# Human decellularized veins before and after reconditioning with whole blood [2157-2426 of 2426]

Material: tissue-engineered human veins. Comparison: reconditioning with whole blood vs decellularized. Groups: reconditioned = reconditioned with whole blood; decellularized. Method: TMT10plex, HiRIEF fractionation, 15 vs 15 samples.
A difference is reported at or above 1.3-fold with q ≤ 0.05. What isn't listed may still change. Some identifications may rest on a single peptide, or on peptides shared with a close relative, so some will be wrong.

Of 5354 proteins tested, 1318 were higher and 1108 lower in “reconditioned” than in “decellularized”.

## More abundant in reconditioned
DDA1: 1.5-fold; CNPY2: 1.5-fold; MAP1LC3A: 1.5-fold; GDI2: 1.5-fold; FCHSD2: 1.5-fold; ARHGAP31: 1.5-fold; PREX1: 1.5-fold; C1QTNF5: 1.5-fold.
GRB2: 1.5-fold; DGKZ: 1.5-fold; FLNA: 1.5-fold; CD44: 1.5-fold; IKBKB: 1.5-fold; PPP2R5B: 1.5-fold; PPP1R12C: 1.5-fold; CRKL: 1.5-fold.
SASH1: 1.5-fold; MOB1B: 1.5-fold; DSP: 1.5-fold; RASA3: 1.5-fold; RPL6: 1.5-fold; CPNE2: 1.5-fold; GTF2H1: 1.5-fold; TMOD3: 1.5-fold.
NFKB2: 1.5-fold; DOCK8: 1.5-fold; RAB6A: 1.5-fold; YPEL5: 1.5-fold; RAD23A: 1.5-fold; OLFM1: 1.5-fold; PTPN6: 1.5-fold; CSNK1G3: 1.5-fold.
ABHD3: 1.5-fold; APLP2: 1.5-fold; LIN7C: 1.5-fold; RAPGEF6: 1.5-fold; NAP1L4: 1.5-fold; LSM1: 1.5-fold; MAP3K7: 1.5-fold; BNIP1: 1.5-fold.
DMXL1: 1.5-fold; SPIRE1: 1.5-fold; PRG2: 1.5-fold; UBE2V1: 1.4-fold; BLMH: 1.4-fold; NCAM1: 1.4-fold; FER: 1.4-fold; SHOC2: 1.4-fold.
ABHD10: 1.4-fold; ZBTB16: 1.4-fold; NFIA: 1.4-fold; TAF6: 1.4-fold; PCCA: 1.4-fold; CYSTM1: 1.4-fold; SRRM2: 1.4-fold; ATPAF1: 1.4-fold.
PSMA5: 1.4-fold; NPNT: 1.4-fold; NUDT3: 1.4-fold; BMP2K: 1.4-fold; HACE1: 1.4-fold; WDR1: 1.4-fold; MFN2: 1.4-fold; ZNF326: 1.4-fold.
CDC37L1: 1.4-fold; SMOC2: 1.4-fold; LRCH3: 1.4-fold; SLC37A4: 1.4-fold; TMEM192: 1.4-fold; CASTOR2: 1.4-fold; AIMP2: 1.4-fold; LANCL1: 1.4-fold.
SLC16A3: 1.4-fold; SNRNP40: 1.4-fold; HDGF: 1.4-fold; GMPPB: 1.4-fold; MID2: 1.4-fold; CELF2: 1.4-fold; SNRPE: 1.4-fold; ARPC1B: 1.4-fold.
CHAD: 1.4-fold; MTPN: 1.4-fold; FAM50A: 1.4-fold; XIAP: 1.4-fold; TMED8: 1.4-fold; MRPL43: 1.4-fold; MYL9: 1.4-fold; ARRB1: 1.4-fold.
USP15: 1.4-fold; SMAD3: 1.4-fold; SF1: 1.4-fold; TPST1: 1.4-fold; CAMK1D: 1.4-fold; EML1: 1.4-fold; S100A13: 1.4-fold; BCR: 1.4-fold.
FUBP3: 1.4-fold; WARS1: 1.4-fold; NUMB: 1.4-fold; NAPA: 1.4-fold; TRIP6: 1.4-fold; INPP5F: 1.4-fold; MARCHF5: 1.4-fold; CLEC3B: 1.4-fold.
PRPSAP2: 1.4-fold; CUL7: 1.4-fold; RTF1: 1.4-fold; PEX19: 1.4-fold; TCIRG1: 1.4-fold; OMD: 1.4-fold; HTRA1: 1.4-fold; ALDH1A1: 1.4-fold.
RIN2: 1.4-fold; ERCC2: 1.4-fold; POLR1C: 1.4-fold; CBL: 1.4-fold; FABP5: 1.4-fold; DNPEP: 1.4-fold; FHOD1: 1.4-fold; SOAT1: 1.4-fold.
DCHS1: 1.4-fold; SEPTIN1: 1.4-fold; PHLDB1: 1.4-fold; UBE2M: 1.4-fold; TOLLIP: 1.4-fold; KBTBD7: 1.4-fold; AUP1: 1.4-fold; LZIC: 1.4-fold.
SGTA: 1.4-fold; GID4: 1.4-fold; TRAPPC10: 1.4-fold; PRKD2: 1.4-fold; SLC9A1: 1.4-fold; ABCD1: 1.4-fold; NID2: 1.4-fold; PKD2: 1.4-fold.
NOL11: 1.4-fold; B4GAT1: 1.4-fold; NEMF: 1.4-fold; TMCC1: 1.4-fold; DPP9: 1.4-fold; HRAS: 1.4-fold; PLEKHF2: 1.4-fold; NME4: 1.4-fold.
GIPC1: 1.4-fold; PDE12: 1.4-fold; ELF2: 1.4-fold; TUT7: 1.4-fold; ALDOC: 1.4-fold; TMUB1: 1.4-fold; GSPT1: 1.4-fold; YBX1: 1.4-fold.
MYO18A: 1.4-fold; HGS: 1.4-fold; KICS2: 1.4-fold; MPP7: 1.4-fold; RCC1: 1.4-fold; H1-2: 1.4-fold; CDYL: 1.4-fold; MRPS7: 1.4-fold.
HERC6: 1.4-fold; MYH9: 1.4-fold; ZER1: 1.4-fold; MAPK3: 1.4-fold; MBD2: 1.3-fold; SHPK: 1.3-fold; SIPA1: 1.3-fold; CHCHD3: 1.3-fold.
CTSA: 1.3-fold; PLA2G6: 1.3-fold; ATP5PD: 1.3-fold; ABHD11: 1.3-fold; BANK1: 1.3-fold; SMOC1: 1.3-fold; EIF3K: 1.3-fold; AAMDC: 1.3-fold.
KCNAB2: 1.3-fold; SDAD1: 1.3-fold; ASAP1: 1.3-fold; DOCK6: 1.3-fold; DPM3: 1.3-fold; CLYBL: 1.3-fold; PLVAP: 1.3-fold; CDK17: 1.3-fold.
ARPC5L: 1.3-fold; NIF3L1: 1.3-fold; TMOD1: 1.3-fold; NOS3: 1.3-fold; ATP6AP2: 1.3-fold; ALCAM: 1.3-fold; GABARAPL2: 1.3-fold; STK38L: 1.3-fold.
PCYT1A: 1.3-fold; TMX1: 1.3-fold; ANK2: 1.3-fold; UBE2K: 1.3-fold; KDELR1: 1.3-fold; MBOAT7: 1.3-fold; PPM1B: 1.3-fold; NPR2: 1.3-fold.
AGPAT1: 1.3-fold; PTPA: 1.3-fold; STARD3NL: 1.3-fold; SRPK1: 1.3-fold; POLR2C: 1.3-fold; PIK3R1: 1.3-fold; ERC1: 1.3-fold; SAR1A: 1.3-fold.
GPD2: 1.3-fold; NPHP1: 1.3-fold; EMILIN3: 1.3-fold; PEX3: 1.3-fold; EFEMP1: 1.3-fold; STK4: 1.3-fold; ARF5: 1.3-fold; PCOLCE2: 1.3-fold.
PALS1: 1.3-fold; AFDN: 1.3-fold; MAP2K3: 1.3-fold; GRK6: 1.3-fold; NAT1: 1.3-fold; PLP2: 1.3-fold; USP13: 1.3-fold; CAPZB: 1.3-fold.
DERA: 1.3-fold; PLXNA3: 1.3-fold; UBE4B: 1.3-fold; LRRFIP1: 1.3-fold; ARHGEF7: 1.3-fold; ST7: 1.3-fold; MMRN2: 1.3-fold; COLGALT2: 1.3-fold.
SORCS2: 1.3-fold; PSMB1: 1.3-fold; CADM1: 1.3-fold; EIPR1: 1.3-fold; LRBA: 1.3-fold; RIT1: 1.3-fold; WRNIP1: 1.3-fold; PSMA4: 1.3-fold.

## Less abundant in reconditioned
METTL3: 1.3-fold; RO60: 1.3-fold; WASHC2C: 1.3-fold; KIFAP3: 1.3-fold; NIPSNAP2: 1.3-fold; ELK3: 1.3-fold; ARMCX3: 1.3-fold; DNTTIP1: 1.3-fold; SPCS3: 1.3-fold; VAV3: 1.3-fold; KHDRBS1: 1.3-fold; PRKG1: 1.3-fold; ZC3H15: 1.3-fold; EIF4G2: 1.3-fold; COMMD4: 1.3-fold; IRAK4: 1.3-fold; GMCL1: 1.3-fold; ZMPSTE24: 1.3-fold; ACAD9: 1.3-fold; HOMER1: 1.3-fold; VPS41: 1.3-fold.
ZC3H7B: 1.3-fold; MDN1: 1.3-fold; USP39: 1.3-fold; ACTA1: 1.3-fold; STAG2: 1.3-fold; PDE2A: 1.3-fold; MAP3K20: 1.3-fold; TMTC3: 1.3-fold; NCKAP1: 1.3-fold.